**LOC100793489 SGL domain-containing protein, Glycine max**

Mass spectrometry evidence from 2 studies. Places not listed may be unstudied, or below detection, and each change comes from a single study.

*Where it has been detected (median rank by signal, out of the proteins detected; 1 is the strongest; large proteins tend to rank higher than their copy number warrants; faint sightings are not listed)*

* root — no. 3400 of 5500 (1 study)
* leaf — no. 4600 of 7200 (1 study)

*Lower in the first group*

* flooding (2 days) vs non-flooded, in mutant line — roots including hypocotyl of 4-day-old soybean seedlings, flooding-tolerant mutant line — 1.7-fold (n=3)